# ARHGEF28 – Rho guanine nucleotide exchange factor 28, Chlorocebus sabaeus

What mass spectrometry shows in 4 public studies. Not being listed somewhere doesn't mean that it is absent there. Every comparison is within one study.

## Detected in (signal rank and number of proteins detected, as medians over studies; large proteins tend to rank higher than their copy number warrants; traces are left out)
* Vero E6 cells [rank 1300 of 5100 (2 studies, 1100 to 1600)]
* Vero E6 cells (Chlorocebus sabaeus with Severe acute respiratory syndrome coronavirus 2) [rank 1800 of 4400 (3 studies, 1500 to 3000)]
* COS-7 cells [rank 5100 of 7900 (1 study)]